# CYC1 (Cytochrome c1, heme protein, mitochondrial), Macaca mulatta

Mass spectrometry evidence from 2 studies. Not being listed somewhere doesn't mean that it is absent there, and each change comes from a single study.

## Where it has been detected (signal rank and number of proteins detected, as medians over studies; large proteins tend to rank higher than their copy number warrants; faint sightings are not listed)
* heart [rank 180 of 3300 (1 study)]
* primary visual cortex [rank 120 of 1200 (1 study)]
* adrenal gland [rank 330 of 7100 (1 study)]
* frontal pole [rank 320 of 6000 (1 study)]
* hippocampus [rank 330 of 5800 (1 study)]
* supramarginal gyrus [rank 350 of 6200 (1 study)]
* entorhinal cortex [rank 160 of 1300 (1 study)]
* superior temporal gyrus [rank 360 of 6000 (1 study)]
* skeletal muscle [rank 220 of 2000 (1 study)]
* kidney [rank 370 of 5900 (1 study)]
* dorsolateral prefrontal cortex [rank 180 of 1100 (1 study)]
* hypothalamus [rank 490 of 6100 (1 study)]
* thymus [rank 580 of 6800 (1 study)]
* stomach [rank 580 of 6600 (1 study)]
* ileocecum [rank 560 of 5300 (1 study)]
* duodenum [rank 620 of 5900 (1 study)]
* cecum [rank 670 of 6500 (1 study)]
* pancreas [rank 600 of 5300 (1 study)]
* pituitary gland [rank 840 of 7200 (1 study)]
* liver [rank 700 of 4900 (1 study)]
* thyroid gland [rank 800 of 5000 (1 study)]
* lung [rank 950 of 6200 (1 study)]
* fallopian tube [rank 1000 of 6400 (1 study)]
* facial skin [rank 810 of 3400 (1 study)]
* carotid artery [rank 1000 of 4500 (1 study)]
* aortic arch [rank 1100 of 4800 (1 study)]
* spleen [rank 1400 of 6400 (1 study)]
* ovary [rank 1200 of 4400 (1 study)]
* skin of back [rank 1300 of 5300 (1 study)]
* uterus [rank 1400 of 4800 (1 study)]
* femoral vein [rank 1200 of 3300 (1 study)]
* femoral artery [rank 1400 of 3500 (1 study)]